**Saccharomyces cerevisiae UBR1 (E3 ubiquitin-protein ligase UBR1)**

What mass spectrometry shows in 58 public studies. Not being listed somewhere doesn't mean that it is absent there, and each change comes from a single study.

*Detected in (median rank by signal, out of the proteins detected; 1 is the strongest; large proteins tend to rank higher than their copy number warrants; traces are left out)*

cultured cells | rank 1500 of 3500 (51 studies, middle half 1300 to 2000)

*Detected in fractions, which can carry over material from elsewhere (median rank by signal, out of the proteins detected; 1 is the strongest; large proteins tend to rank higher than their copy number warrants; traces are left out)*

cultured cells, nucleus | rank 420 of 3400 (1 study)
cultured cells, chromatin | rank 580 of 4300 (2 studies, 360 to 800)

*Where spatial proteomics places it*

nucleus | yeast cells

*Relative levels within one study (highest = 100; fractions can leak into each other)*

fractions of cultured cells: whole 100, carbonate-washed membranes 51, crude membranes 50, ER membranes, Rtn1 immunoisolation 43
fractions of cultured cells: cytosol 100, 6,000 g pellet 43, 1,000 g pellet 41, 3,000 g pellet 39, down to 78,000 g pellet 31

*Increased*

37 °C for 60 min vs 25 °C, Hsf1-depleted Msn2/4-deleted cells, in Saccharomyces cerevisiae cells: 3.2-fold (n=3)
Hsf1 depletion with Msn2/Msn4 deletion vs wild type, at 37 °C for 60 min, in Saccharomyces cerevisiae cells: 5.3-fold (n=3)
Hsf1 depletion with Msn2/Msn4 deletion vs control strain, at 37 °C for 30 min, in Saccharomyces cerevisiae anchor-away strain cells: 1.8-fold (n=3)

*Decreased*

42 °C for 60 min vs 25 °C, Hsf1-depleted Msn2/4-deleted cells, in Saccharomyces cerevisiae cells: 1.8-fold (n=3)

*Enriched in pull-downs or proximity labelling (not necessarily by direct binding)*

Tom6 wild-type trap-peptide pull-down vs cysteine-blocked control beads, in pull-downs with peptide-coupled SulfoLink beads from cytosolic fractions of Saccharomyces cerevisiae grown on glycerol medium: 2.3-fold (n=3)

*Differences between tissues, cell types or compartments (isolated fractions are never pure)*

Elo3-isolated ER membranes vs whole cell lysate, in Saccharomyces cerevisiae cells expressing Elo3 bait grown in SCD complete medium: 1.6-fold lower (n=3)
Rtn1-isolated ER membranes vs whole cell lysate, in Saccharomyces cerevisiae cells expressing Rtn1 bait grown in SCD complete medium: 1.6-fold lower (n=3)

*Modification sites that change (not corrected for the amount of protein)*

S1196 phosphorylation (P19812): rapamycin for 1 h vs untreated, in npr1 deletion cells, in Saccharomyces cerevisiae cells grown in synthetic dextrose complete medium: 1.6-fold higher (n=3)
S1938 phosphorylation (P19812): nitrogen starvation vs exponential growth, wild type, in Saccharomyces cerevisiae wild-type cells grown in synthetic dextrose complete medium: 2.7-fold lower (n=6)
S1938 phosphorylation (P19812): starvation vs exponential growth, in Saccharomyces cerevisiae BY4741 cells: 2.9-fold lower (n=2)
S1944 phosphorylation (P19812): starvation vs exponential growth, in Saccharomyces cerevisiae BY4741 cells: 2.5-fold lower (n=2)
S292 phosphorylation (P19812): rapamycin for 1 h vs untreated, in npr1 deletion cells, in Saccharomyces cerevisiae cells grown in synthetic dextrose complete medium: 2.9-fold lower (n=3)
S292 phosphorylation (P19812): starvation vs exponential growth, in Saccharomyces cerevisiae BY4741 cells: 6-fold lower (n=2)
S296 phosphorylation (P19812): rapamycin for 1 h vs untreated, in npr1 deletion cells, in Saccharomyces cerevisiae cells grown in synthetic dextrose complete medium: 2.4-fold lower (n=3)